**UDP-N-acetylglucosamine 2-epimerase (mnaA), Bacillus subtilis [P39131]**

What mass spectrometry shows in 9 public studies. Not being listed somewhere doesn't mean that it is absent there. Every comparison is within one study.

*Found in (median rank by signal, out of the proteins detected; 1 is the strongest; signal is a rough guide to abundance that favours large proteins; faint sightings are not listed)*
- spores and germinating cells | no. 600 of 1500 (1 study)
- cultured cells | no. 680 of 1700 (6 studies, 480 to 980)
- pellicle biofilm | no. 880 of 2500 (1 study)
- spores | no. 810 of 1300 (1 study)

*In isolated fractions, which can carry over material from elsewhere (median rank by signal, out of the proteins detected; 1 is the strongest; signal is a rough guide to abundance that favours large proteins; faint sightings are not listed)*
- cultured cells, soluble fraction | no. 370 of 1700 (1 study)